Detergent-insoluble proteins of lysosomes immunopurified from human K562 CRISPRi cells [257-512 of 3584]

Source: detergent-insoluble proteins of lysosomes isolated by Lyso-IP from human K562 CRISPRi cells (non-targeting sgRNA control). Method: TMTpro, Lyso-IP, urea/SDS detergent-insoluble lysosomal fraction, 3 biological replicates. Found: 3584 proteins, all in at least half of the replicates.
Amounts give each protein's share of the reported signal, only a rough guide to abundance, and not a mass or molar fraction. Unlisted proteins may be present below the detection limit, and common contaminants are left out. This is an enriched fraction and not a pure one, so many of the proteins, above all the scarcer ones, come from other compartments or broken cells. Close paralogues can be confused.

Obg-like ATPase 1 (OLA1)	0.08%, usual location: cytoplasm and nucleus
Peroxiredoxin-2 (PRDX2)	0.08%, usual location: cytoplasm
RING-type E3 ubiquitin-protein ligase PPIL2 (PPIL2)	0.08%, usual location: nucleus
Adenosylhomocysteinase (AHCY)	0.08%, usual location: cytoplasm and melanosome
Receptor-type tyrosine-protein phosphatase S (PTPRS)	0.079%, usual location: cell membrane and cell projection
V-type proton ATPase subunit d 1 (ATP6V0D1)	0.079%, usual location: membrane and lysosome
Isoleucine--tRNA ligase, cytoplasmic (IARS1)	0.079%, usual location: cytoplasm and cytosol
Afadin (AFDN)	0.079%, usual location: cell junction and adherens junction
Small ribosomal subunit protein mS29 (DAP3)	0.079%, usual location: mitochondrion
Elongation factor 1-delta (EEF1D)	0.079%, usual location: nucleus
Kinesin-1 heavy chain (KIF5B)	0.078%, usual location: cytoplasm and cytoskeleton
Guanine nucleotide-binding protein subunit beta-4 (GNB4)	0.078%
Bifunctional phosphoribosylaminoimidazole carboxylase/phosphoribosylaminoimidazole succinocarboxamide synthetase (PAICS)	0.078%
Pyruvate kinase PKLR (PKLR)	0.077%
Lipolysis-stimulated lipoprotein receptor (LSR)	0.077%, usual location: cell membrane and cell junction
Coatomer subunit beta' (COPB2)	0.077%, usual location: cytoplasm and cytosol
Heat shock protein 105 kDa (HSPH1)	0.077%, usual location: cytoplasm
Leucine--tRNA ligase, cytoplasmic (LARS1)	0.076%, usual location: cytoplasm
Peripherin (PRPH)	0.076%, usual location: cytoplasm and cytoskeleton
26S proteasome non-ATPase regulatory subunit 11 (PSMD11)	0.076%, usual location: nucleus and cytoplasm
Small ribosomal subunit protein uS4 (RPS9)	0.076%, usual location: cytoplasm and nucleus
Cell cycle progression protein 1 (CCPG1)	0.076%, usual location: cytoplasmic granule membrane
Lysosome membrane protein 2 (SCARB2)	0.076%, usual location: lysosome
Early endosome antigen 1 (EEA1)	0.075%, usual location: cytoplasm and early endosome membrane
Cytosol aminopeptidase (LAP3)	0.075%, usual location: cytoplasm
Tyrosine-protein kinase Lyn (LYN)	0.075%, usual location: cell membrane and nucleus
Ubiquitin carboxyl-terminal hydrolase isozyme L5 (UCHL5)	0.075%, usual location: cytoplasm and nucleus
NF-kappa-B-activating protein (NKAP)	0.075%, usual location: nucleus
Heterogeneous nuclear ribonucleoprotein A1 (HNRNPA1)	0.075%, usual location: nucleus and cytoplasm
Rab3 GTPase-activating protein non-catalytic subunit (RAB3GAP2)	0.075%, usual location: cytoplasm and endoplasmic reticulum
Tripeptidyl-peptidase 1 (TPP1)	0.075%, usual location: lysosome and melanosome
E3 SUMO-protein ligase RanBP2 (RANBP2)	0.074%, usual location: nucleus and nuclear pore complex
Medium-chain specific acyl-CoA dehydrogenase, mitochondrial (ACADM)	0.074%, usual location: mitochondrion
Protein HTATIP2 (HTATIP2)	0.074%, usual location: cytoplasm
Beta-mannosidase (MANBA)	0.074%, usual location: lysosome
Superoxide dismutase [Cu-Zn] (SOD1)	0.074%, usual location: cytoplasm and nucleus
Band 4.1-like protein 2 (EPB41L2)	0.073%, usual location: cytoplasm and cytoskeleton
Neutral amino acid transporter B(0) (SLC1A5)	0.073%, usual location: cell membrane and melanosome
V-type proton ATPase 116 kDa subunit a 1 (ATP6V0A1)	0.073%, usual location: cytoplasmic vesicle and clathrin-coated vesicle membrane
26S proteasome non-ATPase regulatory subunit 13 (PSMD13)	0.073%
Fascin (FSCN1)	0.072%, usual location: cytoplasm and cytosol
Guanine nucleotide-binding protein subunit alpha-13 (GNA13)	0.072%, usual location: cell membrane and melanosome
Sequestosome-1 (SQSTM1)	0.072%, usual location: cytoplasmic vesicle and autophagosome
Putative protein FAM10A5 (ST13P5)	0.071%, usual location: cytoplasm
Beta-galactosidase (GLB1)	0.071%, usual location: lysosome and cytoplasm
Rab3 GTPase-activating protein catalytic subunit (RAB3GAP1)	0.071%, usual location: cytoplasm and endoplasmic reticulum
FYVE and coiled-coil domain-containing protein 1 (FYCO1)	0.071%, usual location: cytoplasmic vesicle and autophagosome
Glutamine--fructose-6-phosphate aminotransferase [isomerizing] 1 (GFPT1)	0.07%
Exportin-2 (CSE1L)	0.07%, usual location: cytoplasm and nucleus
ATP synthase F(1) complex subunit beta, mitochondrial (ATP5F1B)	0.07%, usual location: mitochondrion
ATP-dependent RNA helicase DDX1 (DDX1)	0.068%, usual location: nucleus and cytoplasm
AP-1 complex subunit beta-1 (AP1B1)	0.068%, usual location: Golgi and cytoplasmic vesicle
Methionine--tRNA ligase, cytoplasmic (MARS1)	0.067%, usual location: cytoplasm and cytosol
General vesicular transport factor p115 (USO1)	0.067%, usual location: cytoplasm and cytosol
Unconventional myosin-XVIIIa (MYO18A)	0.067%, usual location: Golgi and cytoplasm
Importin-7 (IPO7)	0.067%, usual location: cytoplasm and nucleus
Serine incorporator 1 (SERINC1)	0.067%, usual location: endoplasmic reticulum
Heat shock 70 kDa protein 6 (HSPA6)	0.067%
Solute carrier family 53 member 1 (XPR1)	0.067%, usual location: cell membrane
Heterogeneous nuclear ribonucleoprotein H3 (HNRNPH3)	0.066%, usual location: nucleus
Alkyldihydroxyacetonephosphate synthase, peroxisomal (AGPS)	0.066%, usual location: peroxisome
RNA-splicing ligase RtcB homolog (RTCB)	0.065%, usual location: nucleus and cytoplasm
Ras-related protein Rab-1A (RAB1A)	0.065%, usual location: Golgi and endoplasmic reticulum
Serine-threonine kinase receptor-associated protein (STRAP)	0.065%, usual location: cytoplasm and nucleus
Gamma-soluble NSF attachment protein (NAPG)	0.065%, usual location: membrane and Golgi
Putative phospholipase B-like 2 (PLBD2)	0.064%, usual location: lysosome
Ragulator complex protein LAMTOR2 (LAMTOR2)	0.064%, usual location: late endosome membrane and lysosome
26S proteasome non-ATPase regulatory subunit 1 (PSMD1)	0.064%
C-1-tetrahydrofolate synthase, cytoplasmic (MTHFD1)	0.064%, usual location: cytoplasm
Ribonuclease inhibitor (RNH1)	0.064%, usual location: cytoplasm and nucleus
Phospholipase D1 (PLD1)	0.063%, usual location: cytoplasm and perinuclear region
Large ribosomal subunit protein eL42 (RPL36A)	0.063%, usual location: cytoplasm
Small ribosomal subunit protein RACK1 (RACK1)	0.063%, usual location: cell membrane and cytoplasm
Pre-mRNA-processing-splicing factor 8 (PRPF8)	0.063%, usual location: nucleus
Scaffold attachment factor B1 (SAFB)	0.063%, usual location: nucleus
Golgin subfamily B member 1 (GOLGB1)	0.062%, usual location: Golgi
Elongin-B (ELOB)	0.062%, usual location: nucleus
Nuclear pore complex protein Nup214 (NUP214)	0.062%, usual location: nucleus and nuclear pore complex
Alpha-galactosidase A (GLA)	0.062%, usual location: lysosome
GTPase-activating protein and VPS9 domain-containing protein 1 (GAPVD1)	0.062%, usual location: membrane and endosome
SERPINE1 mRNA-binding protein 1 (SERBP1)	0.062%, usual location: cytoplasm and nucleus
Microtubule-actin cross-linking factor 1, isoforms 1/2/3/4/5 (MACF1)	0.062%, usual location: cytoplasm and cytoskeleton
26S proteasome regulatory subunit 8 (PSMC5)	0.062%, usual location: cytoplasm and nucleus
Glucose-6-phosphate 1-dehydrogenase (G6PD)	0.061%, usual location: cytoplasm and cytosol
Peptidyl-prolyl cis-trans isomerase B (PPIB)	0.061%, usual location: virion and endoplasmic reticulum
Eukaryotic translation initiation factor 2 subunit 2 (EIF2S2)	0.061%, usual location: cytoplasm and cytosol
Heterogeneous nuclear ribonucleoprotein L (HNRNPL)	0.061%, usual location: nucleus and nucleoplasm
Regulator of nonsense transcripts 1 (UPF1)	0.061%, usual location: cytoplasm and p-body
DNA replication licensing factor MCM3 (MCM3)	0.06%, usual location: nucleus and chromosome
Vacuolar protein sorting-associated protein 35 (VPS35)	0.06%, usual location: cytoplasm and membrane
ATP-dependent RNA helicase DHX30 (DHX30)	0.06%, usual location: cytoplasm and mitochondrion
Small ribosomal subunit protein eS6 (RPS6)	0.06%, usual location: cytoplasm and nucleus
Plastin-2 (LCP1)	0.06%, usual location: cytoplasm and cytoskeleton
Syntenin-1 (SDCBP)	0.06%, usual location: cell junction and focal adhesion
Annexin A1 (ANXA1)	0.06%, usual location: nucleus and cytoplasm
Sodium-dependent phosphate transporter 1 (SLC20A1)	0.059%, usual location: cell membrane
Zinc finger protein RFP (TRIM27)	0.059%, usual location: nucleus and cytoplasm
Bifunctional purine biosynthesis protein ATIC (ATIC)	0.059%, usual location: cytoplasm and cytosol
Eukaryotic translation initiation factor 4 gamma 2 (EIF4G2)	0.058%
Golgi integral membrane protein 4 (GOLIM4)	0.058%, usual location: Golgi and endosome membrane
Dolichyl-diphosphooligosaccharide--protein glycosyltransferase subunit 1 (RPN1)	0.058%, usual location: endoplasmic reticulum and melanosome
Amyloid beta precursor like protein 2 (APLP2)	0.058%, usual location: cell membrane and nucleus
Phosphoserine aminotransferase (PSAT1)	0.057%
Bleomycin hydrolase (BLMH)	0.057%, usual location: cytoplasm and cytoplasmic granule
Structural maintenance of chromosomes protein 4 (SMC4)	0.057%, usual location: nucleus and cytoplasm
Tubulin alpha-4A chain (TUBA4A)	0.057%, usual location: cytoplasm and cytoskeleton
Golgin subfamily A member 4 (GOLGA4)	0.057%, usual location: cytoplasm and Golgi
Eukaryotic translation initiation factor 5B (EIF5B)	0.057%, usual location: cytoplasm
Ras-related protein Rab-27A (RAB27A)	0.056%, usual location: membrane and melanosome
Peroxiredoxin-1 (PRDX1)	0.056%, usual location: cytoplasm and melanosome
Vigilin (HDLBP)	0.056%, usual location: cytoplasm and nucleus
Myosin-11 (MYH11)	0.056%, usual location: melanosome
26S proteasome regulatory subunit 7 (PSMC2)	0.056%, usual location: cytoplasm
Ras-related protein Rab-2B (RAB2B)	0.055%, usual location: cell membrane and endoplasmic reticulum
Exocyst complex component 4 (EXOC4)	0.055%, usual location: midbody and midbody ring
DNA replication licensing factor MCM7 (MCM7)	0.055%, usual location: nucleus and chromosome
Protein disulfide-isomerase A6 (PDIA6)	0.055%, usual location: endoplasmic reticulum and cell membrane
Transducin beta-like protein 3 (TBL3)	0.055%, usual location: nucleus and nucleolus
Mitochondrial import inner membrane translocase subunit TIM44 (TIMM44)	0.055%, usual location: mitochondrion
Solute carrier family 2, facilitated glucose transporter member 1 (SLC2A1)	0.055%, usual location: cell membrane and melanosome
Golgin subfamily A member 2 (GOLGA2)	0.055%, usual location: Golgi and endoplasmic reticulum
Arginine--tRNA ligase, cytoplasmic (RARS1)	0.054%, usual location: cytoplasm and cytosol
Large ribosomal subunit protein uL3 (RPL3)	0.054%, usual location: nucleus and nucleolus
Signal transducer and activator of transcription 5A (STAT5A)	0.054%, usual location: cytoplasm and nucleus
E3 ubiquitin-protein ligase Itchy homolog (ITCH)	0.054%, usual location: cell membrane and cytoplasm
Activator of 90 kDa heat shock protein ATPase homolog 1 (AHSA1)	0.054%, usual location: cytoplasm and cytosol
E3 ubiquitin-protein ligase CHIP (STUB1)	0.054%, usual location: cytoplasm and nucleus
Eukaryotic translation initiation factor 3 subunit D (EIF3D)	0.054%, usual location: cytoplasm
Lysosome-associated membrane glycoprotein 1 (LAMP1)	0.054%, usual location: lysosome and endosome membrane
Small ribosomal subunit protein uS2 (RPSA)	0.054%, usual location: cell membrane and cytoplasm
Vesicle-associated membrane protein-associated protein A (VAPA)	0.054%, usual location: endoplasmic reticulum and cell membrane
Oxysterol-binding protein 1 (OSBP)	0.053%, usual location: cytoplasm and cytosol
Rab GDP dissociation inhibitor beta (GDI2)	0.053%, usual location: cytoplasm and membrane
Integral membrane protein 2A (ITM2A)	0.053%, usual location: membrane
Vesicle-associated membrane protein 7 (VAMP7)	0.053%, usual location: cytoplasmic vesicle and secretory vesicle membrane
Small ribosomal subunit protein eS4, X isoform (RPS4X)	0.053%, usual location: cytoplasm and nucleus
Peptidyl-prolyl cis-trans isomerase E (PPIE)	0.053%, usual location: nucleus
Matrin-3 (MATR3)	0.053%, usual location: nucleus
Vesicle-trafficking protein SEC22b (SEC22B)	0.053%, usual location: endoplasmic reticulum and Golgi
Transportin-3 (TNPO3)	0.053%, usual location: nucleus and cytoplasm
Tissue alpha-L-fucosidase (FUCA1)	0.053%, usual location: lysosome
Ornithine aminotransferase, mitochondrial (OAT)	0.053%, usual location: mitochondrion
Plexin-A1 (PLXNA1)	0.053%, usual location: cell membrane
Serine/arginine-rich splicing factor 10 (SRSF10)	0.053%, usual location: nucleus and cytoplasm
Nostrin (NOSTRIN)	0.052%, usual location: cell membrane and cytoplasmic vesicle
Small ribosomal subunit protein uS10 (RPS20)	0.052%, usual location: cytoplasm
Protein-L-isoaspartate(D-aspartate) O-methyltransferase (PCMT1)	0.052%, usual location: cytoplasm and cytosol
T-complex protein 1 subunit delta (CCT4)	0.052%, usual location: cytoplasm and melanosome
Ribosomal L1 domain-containing protein 1 (RSL1D1)	0.052%, usual location: nucleus and nucleolus
Peroxisomal acyl-coenzyme A oxidase 1 (ACOX1)	0.052%, usual location: peroxisome
ATP-binding cassette sub-family E member 1 (ABCE1)	0.052%, usual location: cytoplasm and mitochondrion
Serine/threonine-protein kinase mTOR (MTOR)	0.052%, usual location: lysosome and endoplasmic reticulum
Cell division cycle 5-like protein (CDC5L)	0.052%, usual location: nucleus and cytoplasm
Probable ATP-dependent RNA helicase DDX41 (DDX41)	0.051%, usual location: nucleus and cytoplasm
Glucose-6-phosphate isomerase (GPI)	0.051%, usual location: cytoplasm and secreted
Small ribosomal subunit protein uS9m (MRPS9)	0.051%, usual location: mitochondrion
Ragulator complex protein LAMTOR3 (LAMTOR3)	0.051%, usual location: late endosome membrane
Centromere/kinetochore protein zw10 homolog (ZW10)	0.051%, usual location: cytoplasm and endoplasmic reticulum
AP-2 complex subunit alpha-1 (AP2A1)	0.051%, usual location: cell membrane and membrane
Catechol O-methyltransferase (COMT)	0.05%, usual location: cytoplasm and cell membrane
EH domain-binding protein 1-like protein 1 (EHBP1L1)	0.05%, usual location: endosome
Glucosidase 2 subunit beta (PRKCSH)	0.05%, usual location: endoplasmic reticulum
26S proteasome non-ATPase regulatory subunit 12 (PSMD12)	0.05%
DNA topoisomerase 2-alpha (TOP2A)	0.05%, usual location: cytoplasm and nucleus
BAR/IMD domain-containing adapter protein 2 (BAIAP2)	0.05%, usual location: cytoplasm and membrane
Activin receptor type-1B (ACVR1B)	0.05%, usual location: cell membrane
GMP synthase [glutamine-hydrolyzing] (GMPS)	0.05%, usual location: cytoplasm and cytosol
Electron transfer flavoprotein subunit alpha, mitochondrial (ETFA)	0.05%, usual location: mitochondrion
Syntaxin-4 (STX4)	0.05%, usual location: cell membrane and cell projection
26S proteasome regulatory subunit 10B (PSMC6)	0.049%, usual location: cytoplasm and nucleus
Proteasome subunit alpha type-4 (PSMA4)	0.049%, usual location: cytoplasm and nucleus
TRAF2 and NCK-interacting protein kinase (TNIK)	0.049%, usual location: nucleus and cytoplasm
Thymidine kinase, cytosolic (TK1)	0.049%, usual location: cytoplasm
Eukaryotic translation initiation factor 5A-1-like (EIF5AL1)	0.049%, usual location: cytoplasm and nucleus
Tropomodulin-3 (TMOD3)	0.049%, usual location: cytoplasm and cytoskeleton
Elongation factor G, mitochondrial (GFM1)	0.049%, usual location: mitochondrion
RNA-binding protein 8A (RBM8A)	0.049%, usual location: nucleus and cytoplasm
Signal transducer and activator of transcription 1-alpha/beta (STAT1)	0.049%, usual location: cytoplasm and nucleus
F-actin-capping protein subunit alpha-1 (CAPZA1)	0.048%, usual location: cytoplasm and cytoskeleton
Stress-induced-phosphoprotein 1 (STIP1)	0.048%, usual location: cytoplasm and nucleus
Phosphatidylinositol 4-kinase type 2-alpha (PI4K2A)	0.048%, usual location: Golgi and membrane raft
ATPase family AAA domain-containing protein 3B (ATAD3B)	0.048%, usual location: mitochondrion
TAR DNA-binding protein 43 (TARDBP)	0.048%, usual location: nucleus and cytoplasm
Eukaryotic peptide chain release factor subunit 1 (ETF1)	0.048%, usual location: cytoplasm
Splicing factor, proline- and glutamine-rich (SFPQ)	0.048%, usual location: nucleus and cytoplasm
Small ribosomal subunit protein mS22 (MRPS22)	0.048%, usual location: mitochondrion
Serine/threonine-protein phosphatase 2A 65 kDa regulatory subunit A alpha isoform (PPP2R1A)	0.048%, usual location: cytoplasm and nucleus
Aldehyde dehydrogenase X, mitochondrial (ALDH1B1)	0.048%, usual location: mitochondrion
Tubulin beta-4B chain (TUBB4B)	0.048%, usual location: cytoplasm and cytoskeleton
CD2-associated protein (CD2AP)	0.047%, usual location: cytoplasm and cytoskeleton
Nardilysin (NRDC)	0.047%, usual location: mitochondrion and cell projection
Glutathione S-transferase kappa 1 (GSTK1)	0.047%, usual location: peroxisome
Amino acid transporter heavy chain SLC3A2 (SLC3A2)	0.047%, usual location: apical cell membrane and cell membrane
Heterogeneous nuclear ribonucleoprotein K (HNRNPK)	0.047%, usual location: cytoplasm and nucleus
TNFAIP3-interacting protein 1 (TNIP1)	0.047%, usual location: cytoplasm and nucleus
45 kDa calcium-binding protein (SDF4)	0.047%, usual location: Golgi and cytoplasm
Endoplasmic reticulum resident protein 44 (ERP44)	0.047%, usual location: endoplasmic reticulum
Rho guanine nucleotide exchange factor 2 (ARHGEF2)	0.047%, usual location: cytoplasm and cytoskeleton
Apoptosis-inducing factor 1, mitochondrial (AIFM1)	0.047%, usual location: mitochondrion and cytoplasm
cAMP-dependent protein kinase type I-alpha regulatory subunit (PRKAR1A)	0.047%, usual location: cell membrane
Galectin-8 (LGALS8)	0.047%, usual location: cytoplasmic vesicle and cytoplasm
Large ribosomal subunit protein uL5 (RPL11)	0.047%, usual location: nucleus and nucleolus
Dynamin-2 (DNM2)	0.046%, usual location: cytoplasm and cytoskeleton
Small ribosomal subunit protein mS39 (PTCD3)	0.046%, usual location: mitochondrion
Phospholipase B-like 1 (PLBD1)	0.046%, usual location: lysosome
Polypeptide N-acetylgalactosaminyltransferase 2 (GALNT2)	0.046%, usual location: Golgi and secreted
Syntaxin-7 (STX7)	0.046%, usual location: early endosome membrane
Serine/threonine-protein phosphatase 2A 65 kDa regulatory subunit A beta isoform (PPP2R1B)	0.046%
Eukaryotic translation initiation factor 6 (EIF6)	0.046%, usual location: cytoplasm and nucleus
Large ribosomal subunit protein uL18 (RPL5)	0.046%, usual location: cytoplasm and nucleus
Nicotinamide phosphoribosyltransferase (NAMPT)	0.046%, usual location: nucleus and cytoplasm
Splicing factor 3A subunit 3 (SF3A3)	0.046%, usual location: nucleus
Large ribosomal subunit protein eL21 (RPL21)	0.046%, usual location: cytoplasm and cytosol
Large ribosomal subunit protein eL15 (RPL15)	0.046%, usual location: cytoplasm
Alpha-N-acetylgalactosaminidase (NAGA)	0.046%, usual location: lysosome
Structural maintenance of chromosomes protein 2 (SMC2)	0.045%, usual location: nucleus and cytoplasm
TATA element modulatory factor (TMF1)	0.045%, usual location: cytoplasm and nucleus
AP-3 complex subunit beta-1 (AP3B1)	0.045%, usual location: cytoplasmic vesicle and clathrin-coated vesicle membrane
Asparagine--tRNA ligase, cytoplasmic (NARS1)	0.045%, usual location: cytoplasm
Ras-related protein R-Ras2 (RRAS2)	0.045%, usual location: cell membrane and Golgi
Ubiquitin-conjugating enzyme E2 L3 (UBE2L3)	0.045%, usual location: nucleus and cytoplasm
Procollagen galactosyltransferase 1 (COLGALT1)	0.045%, usual location: endoplasmic reticulum
Synaptosomal-associated protein 29 (SNAP29)	0.045%, usual location: cytoplasm and Golgi
T-complex protein 1 subunit eta (CCT7)	0.045%, usual location: cytoplasm
26S proteasome non-ATPase regulatory subunit 2 (PSMD2)	0.045%
Peroxiredoxin-6 (PRDX6)	0.044%, usual location: cytoplasm and lysosome
Eukaryotic translation initiation factor 3 subunit I (EIF3I)	0.044%, usual location: cytoplasm
Galectin-1 (LGALS1)	0.044%, usual location: secreted and extracellular space
ATP-dependent clpX-like chaperone, mitochondrial (CLPX)	0.044%, usual location: mitochondrion
Heterogeneous nuclear ribonucleoprotein D0 (HNRNPD)	0.044%, usual location: nucleus and cytoplasm
Importin-5 (IPO5)	0.044%, usual location: cytoplasm and nucleus
Porphobilinogen deaminase (HMBS)	0.044%, usual location: cytoplasm and cytosol
Syntaxin-12 (STX12)	0.044%, usual location: endosome membrane and Golgi
Sec1 family domain-containing protein 1 (SCFD1)	0.044%, usual location: cytoplasm and endoplasmic reticulum
Charged multivesicular body protein 4a (CHMP4A)	0.043%, usual location: cytoplasmic vesicle membrane and late endosome membrane
Heterogeneous nuclear ribonucleoprotein D-like (HNRNPDL)	0.043%, usual location: nucleus and cytoplasm
Sterol carrier protein 2 (SCP2)	0.043%, usual location: peroxisome and cytoplasm
G-rich sequence factor 1 (GRSF1)	0.043%, usual location: mitochondrion and cytoplasm
Ras-related protein Rab-13 (RAB13)	0.043%, usual location: cell membrane and cytoplasmic vesicle membrane
ADP-ribosylation factor 4 (ARF4)	0.043%, usual location: Golgi and membrane
STE20-like serine/threonine-protein kinase (SLK)	0.043%, usual location: cytoplasm
Pachytene checkpoint protein 2 homolog (TRIP13)	0.043%
Signal recognition particle subunit SRP54 (SRP54)	0.043%, usual location: nucleus and cytoplasm
Ras-related protein Rab-9A (RAB9A)	0.043%, usual location: cell membrane and endoplasmic reticulum
tRNA methyltransferase 10 homolog C (TRMT10C)	0.042%, usual location: mitochondrion
Tyrosine-protein kinase JAK1 (JAK1)	0.042%, usual location: endomembrane system
Guanine nucleotide-binding protein G(s) subunit alpha isoforms XLas (GNAS)	0.042%, usual location: cell membrane and apical cell membrane
Solute carrier family 12 member 2 (SLC12A2)	0.042%, usual location: basolateral cell membrane
DnaJ homolog subfamily B member 6 (DNAJB6)	0.042%, usual location: cytoplasm and perinuclear region
Acetyl-CoA carboxylase 1 (ACACA)	0.042%, usual location: cytoplasm and cytosol
Phosphoinositide 3-kinase regulatory subunit 4 (PIK3R4)	0.042%, usual location: late endosome and cytoplasmic vesicle
Lysosomal alpha-mannosidase (MAN2B1)	0.042%, usual location: lysosome
Chloride intracellular channel protein 4 (CLIC4)	0.042%, usual location: cytoplasm and cytoskeleton
Eukaryotic translation initiation factor 2 subunit 1 (EIF2S1)	0.042%, usual location: cytoplasm and stress granule
Importin-11 (IPO11)	0.042%, usual location: cytoplasm and nucleus
ATP-dependent RNA helicase DDX19B (DDX19B)	0.042%, usual location: cytoplasm and nucleus